**Molybdopterin molybdenumtransferase (moeA), Bacillus subtilis**

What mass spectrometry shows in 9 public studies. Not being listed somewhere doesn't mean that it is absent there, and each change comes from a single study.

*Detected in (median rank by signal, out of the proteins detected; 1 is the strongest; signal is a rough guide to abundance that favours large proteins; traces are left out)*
- cultured cells	#660 of 1700 (6 studies, 270 to 1100)
- pellicle biofilm	#860 of 2500 (1 study)
- spores and germinating cells	#800 of 1500 (1 study)
- spores	#880 of 1800 (1 study)

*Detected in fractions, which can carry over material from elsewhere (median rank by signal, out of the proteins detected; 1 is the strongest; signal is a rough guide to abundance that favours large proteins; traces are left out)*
- cultured cells, soluble fraction	#480 of 1700 (1 study)

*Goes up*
- 3% ethanol (60 min) vs untreated — Bacillus subtilis PY79 wild-type cells — 2.5x (n=3)
- 3% ethanol (60 min) vs untreated, in stressosome deletion strain — Bacillus subtilis PY79 cells with clean deletion of rsbRA-rsbS and all other stressosome components — 2x (n=3)
- 3% ethanol (60 min) vs untreated, in rsbRA/rsbS stop-codon strain — Bacillus subtilis PY79 cells with stop codons in rsbRA and rsbS and deletion of other stressosome components — 1.9x (n=3)
- 30 min at 54 °C vs before heat shock, ymcA deletion — Bacillus subtilis cultures grown in LB medium at 37 °C — 1.6x (n=3)
- 60 min at 54 °C vs before heat shock, ymcA deletion — Bacillus subtilis cultures grown in LB medium at 37 °C — 1.7x (n=3)